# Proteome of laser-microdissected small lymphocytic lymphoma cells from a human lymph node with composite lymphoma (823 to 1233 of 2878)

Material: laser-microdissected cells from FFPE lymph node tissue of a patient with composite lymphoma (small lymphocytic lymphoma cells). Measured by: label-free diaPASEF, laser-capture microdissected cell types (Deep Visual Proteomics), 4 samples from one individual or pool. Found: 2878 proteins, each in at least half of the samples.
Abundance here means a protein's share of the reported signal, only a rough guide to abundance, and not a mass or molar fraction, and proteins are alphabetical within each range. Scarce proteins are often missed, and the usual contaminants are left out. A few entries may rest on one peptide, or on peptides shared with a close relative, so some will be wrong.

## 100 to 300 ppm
gene	accession	description
ABI1	Q8IZP0	Abl interactor 1
ACO1	P21399	Cytoplasmic aconitate hydratase
ACP1	P24666	Low molecular weight phosphotyrosine protein phosphatase
ADNP	Q9H2P0	Activity-dependent neuroprotector homeobox protein
AHNAK	Q09666	Neuroblast differentiation-associated protein AHNAK
AKAP9	Q99996	A-kinase anchor protein 9
ALOX5	P09917	Polyunsaturated fatty acid 5-lipoxygenase
ARHGAP1	Q07960	Rho GTPase-activating protein 1
ATP6V1E1	P36543	V-type proton ATPase subunit E 1
BLM	P54132	RecQ-like DNA helicase BLM
C1QBP	Q07021	Complement component 1 Q subcomponent-binding protein, mitochondrial
CMAS	Q8NFW8	N-acylneuraminate cytidylyltransferase
COX5B	P10606	Cytochrome c oxidase subunit 5B, mitochondrial
CPVL	Q9H3G5	Probable serine carboxypeptidase CPVL
CSE1L	P55060	Exportin-2
CSTF1	Q05048	Cleavage stimulation factor subunit 1
CYB5R3	P00387	NADH-cytochrome b5 reductase 3
CYC1	P08574	Cytochrome c1, heme protein, mitochondrial
DAZAP1	Q96EP5	DAZ-associated protein 1
DDAH2	O95865	Putative hydrolase DDAH2
DDB1	Q16531	DNA damage-binding protein 1
DDX23	Q9BUQ8	Probable ATP-dependent RNA helicase DDX23
EIF2S3	P41091	Eukaryotic translation initiation factor 2 subunit 3
EIF3M	Q7L2H7	Eukaryotic translation initiation factor 3 subunit M
EPRS1	P07814	Bifunctional glutamate/proline--tRNA ligase
ETF1	P62495	Eukaryotic peptide chain release factor subunit 1
FGB	P02675	Fibrinogen beta chain
FGG	P02679	Fibrinogen gamma chain
FKBP4	Q02790	Peptidyl-prolyl cis-trans isomerase FKBP4
FLNB	O75369	Filamin-B
G6PD	P11413	Glucose-6-phosphate 1-dehydrogenase
HDAC1/HDAC2	Q13547	Histone deacetylase 1
HLA-DPB1	P04440	HLA class II histocompatibility antigen, DP beta 1 chain
HMGN1	P05114	Non-histone chromosomal protein HMG-14
IDH2	P48735	Isocitrate dehydrogenase [NADP], mitochondrial
IGKV3D-7/IGKV3-15	A0A0C4DH55	Immunoglobulin kappa variable 3D-7
JCHAIN	P01591	Immunoglobulin J chain
KDM4B	O94953	Lysine-specific demethylase 4B
LUC7L/LUC7L2	Q9NQ29	Putative RNA-binding protein Luc7-like 1
MFAP1	P55081	Microfibrillar-associated protein 1
MPG	P29372	DNA-3-methyladenine glycosylase
NAPRT	Q6XQN6	Nicotinate phosphoribosyltransferase
NPM3	O75607	Nucleoplasmin-3
NSF	P46459	Vesicle-fusing ATPase
NSFL1C	Q9UNZ2	NSFL1 cofactor p47
NUDT21	O43809	Cleavage and polyadenylation specificity factor subunit 5
OGA	O60502	Protein O-GlcNAcase
PARVG	Q9HBI0	Gamma-parvin
PDCD10	Q9BUL8	Programmed cell death protein 10
PDIA6	Q15084	Protein disulfide-isomerase A6
PELP1	Q8IZL8	Proline-, glutamic acid- and leucine-rich protein 1
PFDN2	Q9UHV9	Prefoldin subunit 2
PFKM/PFKL/PFKP	P08237	ATP-dependent 6-phosphofructokinase, muscle type
PFKP	Q01813	ATP-dependent 6-phosphofructokinase, platelet type
PHPT1	Q9NRX4	14 kDa phosphohistidine phosphatase
PLEKHA2	Q9HB19	Pleckstrin homology domain-containing family A member 2
PLIN3	O60664	Perilipin-3
POLDIP3	Q9BY77	Polymerase delta-interacting protein 3
PPP2CA	P67775	Serine/threonine-protein phosphatase 2A catalytic subunit alpha isoform
PRPS1	P60891	Ribose-phosphate pyrophosphokinase 1
PSMA6	P60900	Proteasome subunit alpha type-6
PSMC2	P35998	26S proteasome regulatory subunit 7
PSMD1	Q99460	26S proteasome non-ATPase regulatory subunit 1
PTER	Q96BW5	N-acetyltaurine hydrolase
PTPN7	P35236	Tyrosine-protein phosphatase non-receptor type 7
RAB21	Q9UL25	Ras-related protein Rab-21
RAB7A	P51149	Ras-related protein Rab-7a
RNASEH2C	Q8TDP1	Ribonuclease H2 subunit C
RPLP0	P05388	Large ribosomal subunit protein uL10
RPS13	P62277	Small ribosomal subunit protein uS15
SAFB2	Q14151	Scaffold attachment factor B2
SASH3	O75995	SAM and SH3 domain-containing protein 3
SERPINB6/SERPINB8	P35237	Serpin B6
SF3B4	Q15427	Splicing factor 3B subunit 4
SFXN1	Q9H9B4	Sideroflexin-1
SH3BP1	Q9Y3L3	SH3 domain-binding protein 1
SMC3	Q9UQE7	Structural maintenance of chromosomes protein 3
SMCHD1	A6NHR9	Structural maintenance of chromosomes flexible hinge domain-containing protein 1
SPCS2	Q15005	Signal peptidase complex subunit 2
SQOR	Q9Y6N5	Sulfide:quinone oxidoreductase, mitochondrial
SRRM1	Q8IYB3	Serine/arginine repetitive matrix protein 1
STOML2	Q9UJZ1	Stomatin-like protein 2, mitochondrial
TAP1	Q03518	Antigen peptide transporter 1
TBCB	Q99426	Tubulin-folding cofactor B
TOR1AIP1	Q5JTV8	Torsin-1A-interacting protein 1
TTLL12	Q14166	Tubulin--tyrosine ligase-like protein 12
U2SURP	O15042	U2 snRNP-associated SURP motif-containing protein
UNC45A	Q9H3U1	Protein unc-45 homolog A
UQCRC1	P31930	Cytochrome b-c1 complex subunit 1, mitochondrial
VPS35	Q96QK1	Vacuolar protein sorting-associated protein 35
ZAP70/SYK	P43403	Tyrosine-protein kinase ZAP-70
ZC3H4	Q9UPT8	Zinc finger CCCH domain-containing protein 4
ZNF438	Q7Z4V0	Zinc finger protein 438

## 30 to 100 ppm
symbol	protein_id	protein_name
AARS1	P49588	Alanine--tRNA ligase, cytoplasmic
ACAP1	Q15027	Arf-GAP with coiled-coil, ANK repeat and PH domain-containing protein 1
ACOT9	Q9Y305	Acyl-coenzyme A thioesterase 9, mitochondrial
ADH5	P11766	Alcohol dehydrogenase class-3
ADO	Q96SZ5	2-aminoethanethiol dioxygenase
AFG3L2	Q9Y4W6	Mitochondrial inner membrane m-AAA protease component AFG3L2
AGA	P20933	N(4)-(beta-N-acetylglucosaminyl)-L-asparaginase
AGO1	Q9UL18	Protein argonaute-1
AGPAT5	Q9NUQ2	1-acyl-sn-glycerol-3-phosphate acyltransferase epsilon
AIFM1	O95831	Apoptosis-inducing factor 1, mitochondrial
ALDOC	P09972	Fructose-bisphosphate aldolase C
ALG1	Q9BT22	Chitobiosyldiphosphodolichol beta-mannosyltransferase
APEH	P13798	Acylamino-acid-releasing enzyme
APOBEC3B	Q9UH17	DNA dC->dU-editing enzyme APOBEC-3B
ARHGAP17	Q68EM7	Rho GTPase-activating protein 17
ARHGAP25	P42331	Rho GTPase-activating protein 25
ARHGAP4	P98171	Rho GTPase-activating protein 4
ARHGAP45	Q92619	Rho GTPase-activating protein 45
ARHGEF1	Q92888	Rho guanine nucleotide exchange factor 1
ARHGEF2	Q92974	Rho guanine nucleotide exchange factor 2
ARID1B	Q8NFD5	AT-rich interactive domain-containing protein 1B
ASH2L	Q9UBL3	Set1/Ash2 histone methyltransferase complex subunit ASH2
ATP2A2	P16615	Sarcoplasmic/endoplasmic reticulum calcium ATPase 2
ATP5PB	P24539	ATP synthase peripheral stalk subunit b, mitochondrial
ATP6V1B2	P21281	V-type proton ATPase subunit B, brain isoform
BAZ2A	Q9UIF9	Bromodomain adjacent to zinc finger domain protein 2A
BRD4	O60885	Bromodomain-containing protein 4
C1QC	P02747	Complement C1q subcomponent subunit C
CAD	P27708	Multifunctional protein CAD
CAMK2D	Q13557	Calcium/calmodulin-dependent protein kinase type II subunit delta
CAPN1	P07384	Calpain-1 catalytic subunit
CAPN2	P17655	Calpain-2 catalytic subunit
CBX5	P45973	Chromobox protein homolog 5
CCS	O14618	Copper chaperone for superoxide dismutase
CD99	P14209	CD99 antigen
CDK2	P24941	Cyclin-dependent kinase 2
CHAMP1	Q96JM3	Chromosome alignment-maintaining phosphoprotein 1
CHD3/CHD4	Q12873	Chromodomain-helicase-DNA-binding protein 3
CHERP	Q8IWX8	Calcium homeostasis endoplasmic reticulum protein
CHRAC1	Q9NRG0	Chromatin accessibility complex protein 1
CLC	Q05315	Galectin-10
CMPK1	P30085	UMP-CMP kinase
CNN3/CNN2	Q15417	Calponin-3
CNP	P09543	2',3'-cyclic-nucleotide 3'-phosphodiesterase
CNPY3	Q9BT09	Protein canopy homolog 3
COPS3	Q9UNS2	COP9 signalosome complex subunit 3
COX4I1	P13073	Cytochrome c oxidase subunit 4 isoform 1, mitochondrial
CPNE1	Q99829	Copine-1
CPNE3	O75131	Copine-3
CPSF1	Q10570	Cleavage and polyadenylation specificity factor subunit 1
CPSF3	Q9UKF6	Cleavage and polyadenylation specificity factor subunit 3
CPSF7	Q8N684	Cleavage and polyadenylation specificity factor subunit 7
CRIP1	P50238	Cysteine-rich protein 1
CRKL	P46109	Crk-like protein
CSNK2A1	P68400	Casein kinase II subunit alpha
CSNK2B	P67870	Casein kinase II subunit beta
DARS1	P14868	Aspartate--tRNA ligase, cytoplasmic
DCN	P07585	Decorin
DDX18	Q9NVP1	ATP-dependent RNA helicase DDX18
DDX24	Q9GZR7	ATP-dependent RNA helicase DDX24
DDX27	Q96GQ7	Probable ATP-dependent RNA helicase DDX27
DIDO1	Q9BTC0	Death-inducer obliterator 1
DLD	P09622	Dihydrolipoyl dehydrogenase, mitochondrial
DNAJA1	P31689	DnaJ homolog subfamily A member 1
DNAJC8	O75937	DnaJ homolog subfamily C member 8
DNM1L	O00429	Dynamin-1-like protein
DNM2	P50570	Dynamin-2
DNPEP	Q9ULA0	Aspartyl aminopeptidase
DOCK2	Q92608	Dedicator of cytokinesis protein 2
DPP3	Q9NY33	Dipeptidyl peptidase 3
DRG1	Q9Y295	Developmentally-regulated GTP-binding protein 1
DUT	P33316	Deoxyuridine 5'-triphosphate nucleotidohydrolase, mitochondrial
DYNLL2	Q96FJ2	Dynein light chain 2, cytoplasmic
ECPAS	Q5VYK3	Proteasome adapter and scaffold protein ECM29
EHD4	Q9H223	EH domain-containing protein 4
EIF2S1	P05198	Eukaryotic translation initiation factor 2 subunit 1
EIF3B	P55884	Eukaryotic translation initiation factor 3 subunit B
EIF3H	O15372	Eukaryotic translation initiation factor 3 subunit H
EIF4B	P23588	Eukaryotic translation initiation factor 4B
EIF4E	P06730	Eukaryotic translation initiation factor 4E
ELF1	P32519	ETS-related transcription factor Elf-1
EPB41	P11171	Protein 4.1
EPHX1	P07099	Epoxide hydrolase 1
ERAP1	Q9NZ08	Endoplasmic reticulum aminopeptidase 1
EVL	Q9UI08	Ena/VASP-like protein
EXOSC6	Q5RKV6	Exosome complex component MTR3
FBP1	P09467	Fructose-1,6-bisphosphatase 1
FGA	P02671	Fibrinogen alpha chain
FKBP1A	P62942	Peptidyl-prolyl cis-trans isomerase FKBP1A
FKBP5	Q13451	Peptidyl-prolyl cis-trans isomerase FKBP5
FOXK1	P85037	Forkhead box protein K1
FOXP1	Q9H334	Forkhead box protein P1
FUBP3	Q96I24	Far upstream element-binding protein 3
G3BP1	Q13283	Ras GTPase-activating protein-binding protein 1
GATAD2A	Q86YP4	Transcriptional repressor p66-alpha
GBP1/GBP2	P32455	Guanylate-binding protein 1
GC	P02774	Vitamin D-binding protein
GCA	P28676	Grancalcin
GCDH	Q92947	Glutaryl-CoA dehydrogenase, mitochondrial
GCN1	Q92616	Stalled ribosome sensor GCN1
GIMAP1	Q8WWP7	GTPase IMAP family member 1
GLS	O94925	Glutaminase kidney isoform, mitochondrial
GMFB	P60983	Glia maturation factor beta
GMPS	P49915	GMP synthase [glutamine-hydrolyzing]
GNG2	P59768	Guanine nucleotide-binding protein G(I)/G(S)/G(O) subunit gamma-2
GORASP2	Q9H8Y8	Golgi reassembly-stacking protein 2
GOT1	P17174	Aspartate aminotransferase, cytoplasmic
GRHPR	Q9UBQ7	Glyoxylate reductase/hydroxypyruvate reductase
HAT1	O14929	Histone acetyltransferase type B catalytic subunit
HDGFL2	Q7Z4V5	Hepatoma-derived growth factor-related protein 2
HLA-DOA	P06340	HLA class II histocompatibility antigen, DO alpha chain
HLA-DOB	P13765	HLA class II histocompatibility antigen, DO beta chain
HMGN2/HMGN3	P05204	Non-histone chromosomal protein HMG-17
HPX	P02790	Hemopexin
HSD17B8	Q92506	(3R)-3-hydroxyacyl-CoA dehydrogenase
HSPA2	P54652	Heat shock-related 70 kDa protein 2
HSPH1	Q92598	Heat shock protein 105 kDa
HTATSF1	O43719	17S U2 SnRNP complex component HTATSF1
HUWE1	Q7Z6Z7	E3 ubiquitin-protein ligase HUWE1
HYOU1	Q9Y4L1	Hypoxia up-regulated protein 1
IGKV2-28/IGKV2-40/IGKV2D-40/…	A0A075B6P5	Immunoglobulin kappa variable 2-28
IKZF3	Q9UKT9	Zinc finger protein Aiolos
ILK	Q13418	Scaffold protein ILK
IRAG2	Q12912	Inositol 1,4,5-triphosphate receptor associated 2
ISG20	Q96AZ6	Interferon-stimulated gene 20 kDa protein
IST1	P53990	IST1 homolog
ITGB2	P05107	Integrin beta-2
ITIH2	P19823	Inter-alpha-trypsin inhibitor heavy chain H2
JAGN1	Q8N5M9	Protein jagunal homolog 1
KIF2A	O00139	Kinesin-like protein KIF2A
LAMC1	P11047	Laminin subunit gamma-1
LETM1	O95202	Mitochondrial proton/calcium exchanger protein
LMAN1	P49257	Protein ERGIC-53
LNPK	Q9C0E8	Endoplasmic reticulum junction formation protein lunapark
LRPPRC	P42704	Leucine-rich PPR motif-containing protein, mitochondrial
LSM5	Q9Y4Y9	U6 snRNA-associated Sm-like protein LSm5
LUC7L3	O95232	Luc7-like protein 3
LUM	P51884	Lumican
MAP4	P27816	Microtubule-associated protein 4
MAPK3/MAPK1	P27361	Mitogen-activated protein kinase 3
MARS1	P56192	Methionine--tRNA ligase, cytoplasmic
MCM4	P33991	DNA replication licensing factor MCM4
MCM6	Q14566	DNA replication licensing factor MCM6
MCTS1	Q9ULC4	Malignant T-cell-amplified sequence 1
MEF2C	Q06413	Myocyte-specific enhancer factor 2C
MMAB	Q96EY8	Corrinoid adenosyltransferase MMAB
MTCH1	Q9NZJ7	Mitochondrial carrier homolog 1
MTREX	P42285	Exosome RNA helicase MTR4
MX2	P20592	Interferon-induced GTP-binding protein Mx2
MYG1	Q9HB07	MYG1 exonuclease
NACA	E9PAV3	Nascent polypeptide-associated complex subunit alpha, muscle-specific form
NAMPT	P43490	Nicotinamide phosphoribosyltransferase
NANS	Q9NR45	N-acetylneuraminate-9-phosphate synthase
NAP1L4	Q99733	Nucleosome assembly protein 1-like 4
NAPA	P54920	Alpha-soluble NSF attachment protein
NAT10	Q9H0A0	RNA cytidine acetyltransferase
NCEH1	Q6PIU2	Neutral cholesterol ester hydrolase 1
NCOR1	O75376	Nuclear receptor corepressor 1
NDUFA13	Q9P0J0	NADH dehydrogenase [ubiquinone] 1 alpha subcomplex subunit 13
NDUFAF3	Q9BU61	NADH dehydrogenase [ubiquinone] 1 alpha subcomplex assembly factor 3
NDUFS1	P28331	NADH-ubiquinone oxidoreductase 75 kDa subunit, mitochondrial
NDUFS3	O75489	NADH dehydrogenase [ubiquinone] iron-sulfur protein 3, mitochondrial
NDUFV2	P19404	NADH dehydrogenase [ubiquinone] flavoprotein 2, mitochondrial
NEDD8	Q15843	Ubiquitin-like protein NEDD8
NEK9	Q8TD19	Serine/threonine-protein kinase Nek9
NIPBL	Q6KC79	Nipped-B-like protein
NIPSNAP1	Q9BPW8	Protein NipSnap homolog 1
NMT1	P30419	Glycylpeptide N-tetradecanoyltransferase 1
NNT	Q13423	NAD(P) transhydrogenase, mitochondrial
NOL9	Q5SY16	Polynucleotide 5'-hydroxyl-kinase NOL9
NOSIP	Q9Y314	Nitric oxide synthase-interacting protein
NT5DC1	Q5TFE4	5'-nucleotidase domain-containing protein 1
NUCB1	Q02818	Nucleobindin-1
NUCKS1	Q9H1E3	Nuclear ubiquitous casein and cyclin-dependent kinase substrate 1
NUDC	Q9Y266	Nuclear migration protein nudC
NUDCD2	Q8WVJ2	NudC domain-containing protein 2
NUP210	Q8TEM1	Nuclear pore membrane glycoprotein 210
NUP214	P35658	Nuclear pore complex protein Nup214
OGT	O15294	UDP-N-acetylglucosamine--peptide N-acetylglucosaminyltransferase 110 kDa subunit
ORM1	P02763	Alpha-1-acid glycoprotein 1
OSTF1	Q92882	Osteoclast-stimulating factor 1
OXSR1	O95747	Serine/threonine-protein kinase OSR1
PAFAH1B1	P43034	Platelet-activating factor acetylhydrolase IB subunit beta
PAFAH1B2	P68402	Platelet-activating factor acetylhydrolase IB subunit alpha2
PAX5	Q02548	Paired box protein Pax-5
PAXX	Q9BUH6	Protein PAXX
PCYT1A	P49585	Choline-phosphate cytidylyltransferase A
PDCD11	Q14690	Protein RRP5 homolog
PDCD6	O75340	Programmed cell death protein 6
PDHB	P11177	Pyruvate dehydrogenase E1 component subunit beta, mitochondrial
PDIA4	P13667	Protein disulfide-isomerase A4
PDS5A	Q29RF7	Sister chromatid cohesion protein PDS5 homolog A
PDS5B	Q9NTI5	Sister chromatid cohesion protein PDS5 homolog B
PEPD	P12955	Xaa-Pro dipeptidase
PES1	O00541	Pescadillo homolog
PFDN1	O60925	Prefoldin subunit 1
PFKL	P17858	ATP-dependent 6-phosphofructokinase, liver type
PGK2	P07205	Phosphoglycerate kinase 2
PGM1	P36871	Phosphoglucomutase-1
PHF5A	Q7RTV0	PHD finger-like domain-containing protein 5A
PITPNA	Q00169	Phosphatidylinositol transfer protein alpha isoform
PLOD3	O60568	Multifunctional procollagen lysine hydroxylase and glycosyltransferase LH3
PLP2	Q04941	Proteolipid protein 2
POLR1C	O15160	DNA-directed RNA polymerases I and III subunit RPAC1
POLR2B	P30876	DNA-directed RNA polymerase II subunit RPB2
POLR2E	P19388	DNA-directed RNA polymerases I, II, and III subunit RPABC1
PPA2	Q9H2U2	Inorganic pyrophosphatase 2, mitochondrial
PPIG	Q13427	Peptidyl-prolyl cis-trans isomerase G
PPP1CC	P36873	Serine/threonine-protein phosphatase PP1-gamma catalytic subunit
PPP1R18	Q6NYC8	Phostensin
PRAF2	O60831	PRA1 family protein 2
PRKACA/PRKACB	P17612	cAMP-dependent protein kinase catalytic subunit alpha
PRMT1	Q99873	Protein arginine N-methyltransferase 1
PRMT5	O14744	Protein arginine N-methyltransferase 5
PRPF38B	Q5VTL8	Pre-mRNA-splicing factor 38B
PRPF40A	O75400	Pre-mRNA-processing factor 40 homolog A
PRPSAP2	O60256	Phosphoribosyl pyrophosphate synthase-associated protein 2
PRRC2C	Q9Y520	Protein PRRC2C
PSMC4	P43686	26S proteasome regulatory subunit 6B
PSMD13	Q9UNM6	26S proteasome non-ATPase regulatory subunit 13
PSMD4	P55036	26S proteasome non-ATPase regulatory subunit 4
PSMD9	O00233	26S proteasome non-ATPase regulatory subunit 9
PSME3	P61289	Proteasome activator complex subunit 3
PYM1	Q9BRP8	Partner of Y14 and mago
QKI	Q96PU8	KH domain-containing RNA-binding protein QKI
RAB10	P61026	Ras-related protein Rab-10
RAB11FIP1	Q6WKZ4	Rab11 family-interacting protein 1
RAB14	P61106	Ras-related protein Rab-14
RAB18	Q9NP72	Ras-related protein Rab-18
RAB5C	P51148	Ras-related protein Rab-5C
RAC1	P63000	Ras-related C3 botulinum toxin substrate 1
RAD23A/RAD23B	P54725	UV excision repair protein RAD23 homolog A
RANBP3	Q9H6Z4	Ran-binding protein 3
RBBP7	Q16576	Histone-binding protein RBBP7
RBM10	P98175	RNA-binding protein 10
RBMXL1	Q96E39	RNA binding motif protein, X-linked-like-1
RCSD1	Q6JBY9	CapZ-interacting protein
RFX1	P22670	MHC class II regulatory factor RFX1
RGS10	O43665	Regulator of G-protein signaling 10
RIOX1	Q9H6W3	Ribosomal oxygenase 1
RIPOR2	Q9Y4F9	Rho family-interacting cell polarization regulator 2
RNASEH2A	O75792	Ribonuclease H2 subunit A
RNF126	Q9BV68	E3 ubiquitin-protein ligase RNF126
RNF20	Q5VTR2	E3 ubiquitin-protein ligase BRE1A
RNPS1	Q15287	RNA-binding protein with serine-rich domain 1
RO60	P10155	RNA-binding protein RO60
RPL10	P27635	Large ribosomal subunit protein uL16
RPL13A	P40429	Large ribosomal subunit protein uL13
RPL17	P18621	Large ribosomal subunit protein uL22
RPL18	Q07020	Large ribosomal subunit protein eL18
RPL21	P46778	Large ribosomal subunit protein eL21
RPL23	P62829	Large ribosomal subunit protein uL14
RPL27	P61353	Large ribosomal subunit protein eL27
RPL7A	P62424	Large ribosomal subunit protein eL8
RPS15	P62841	Small ribosomal subunit protein uS19
RPS2	P15880	Small ribosomal subunit protein uS5
RRBP1	Q9P2E9	Ribosome-binding protein 1
S100A10	P60903	Protein S100-A10
SAE1	Q9UBE0	SUMO-activating enzyme subunit 1
SAP18	O00422	Histone deacetylase complex subunit SAP18
SCAF11	Q99590	Protein SCAF11
SCCPDH	Q8NBX0	Saccharopine dehydrogenase-like oxidoreductase
SCO1	O75880	Protein SCO1 homolog, mitochondrial
SDHA	P31040	Succinate dehydrogenase [ubiquinone] flavoprotein subunit, mitochondrial
SEC16A	O15027	Protein transport protein Sec16A
SEC24C	P53992	Protein transport protein Sec24C
SERPINA3	P01011	Alpha-1-antichymotrypsin
SERPINC1	P01008	Antithrombin-III
SERPINH1	P50454	Serpin H1
SH3BGRL	O75368	Adapter SH3BGRL
SLFN5	Q08AF3	Schlafen family member 5
SMAP	O00193	Small acidic protein
SNAP23	O00161	Synaptosomal-associated protein 23
SNAPIN	O95295	SNARE-associated protein Snapin
SP110	Q9HB58	Sp110 nuclear body protein
SRPK1	Q96SB4	SRSF protein kinase 1
SRSF9	Q13242	Serine/arginine-rich splicing factor 9
STAT3	P40763	Signal transducer and activator of transcription 3
STOM	P27105	Stomatin
STRBP	Q96SI9	Spermatid perinuclear RNA-binding protein
STX7	O15400	Syntaxin-7
STXBP5	Q5T5C0	Syntaxin-binding protein 5
SUN2	Q9UH99	SUN domain-containing protein 2
SYNCRIP	O60506	Heterogeneous nuclear ribonucleoprotein Q
TARDBP	Q13148	TAR DNA-binding protein 43
TCEAL5/TCEAL3	Q5H9L2	Transcription elongation factor A protein-like 5
TCERG1	O14776	Transcription elongation regulator 1
TERF2	Q15554	Telomeric repeat-binding factor 2
TES	Q9UGI8	Testin
TFRC	P02786	Transferrin receptor protein 1
THYN1	Q9P016	Thymocyte nuclear protein 1
TMED10	P49755	Transmembrane emp24 domain-containing protein 10
TMEM245	Q9H330	Transmembrane protein 245
TMX1	Q9H3N1	Thioredoxin-related transmembrane protein 1
TOM1	O60784	Target of Myb1 membrane trafficking protein
TOP1	P11387	DNA topoisomerase 1
TPM2	P07951	Tropomyosin beta chain
TPR	P12270	Nucleoprotein TPR
TRAF3IP3	Q9Y228	TRAF3-interacting JNK-activating modulator
TUBG1	P23258	Tubulin gamma-1 chain
TWF2	Q6IBS0	Twinfilin-2
UBA6	A0AVT1	Ubiquitin-like modifier-activating enzyme 6
UBXN1	Q04323	UBX domain-containing protein 1
UGGT1	Q9NYU2	UDP-glucose:glycoprotein glucosyltransferase 1
USP14	P54578	Ubiquitin carboxyl-terminal hydrolase 14
VDAC2	P45880	Non-selective voltage-gated ion channel VDAC2
VPS4B	O75351	Vacuolar protein sorting-associated protein 4B
WAS	P42768	Actin nucleation-promoting factor WAS
WBP11	Q9Y2W2	WW domain-binding protein 11
WDFY4	Q6ZS81	WD repeat- and FYVE domain-containing protein 4
WDR18	Q9BV38	WD repeat-containing protein 18
WDR43	Q15061	WD repeat-containing protein 43
WIZ	O95785	Protein Wiz
XPNPEP1	Q9NQW7	Xaa-Pro aminopeptidase 1
YARS1	P54577	Tyrosine--tRNA ligase, cytoplasmic
YY2/YY1	O15391	Transcription factor YY2
ZNF326	Q5BKZ1	DBIRD complex subunit ZNF326
ZYX	Q15942	Zyxin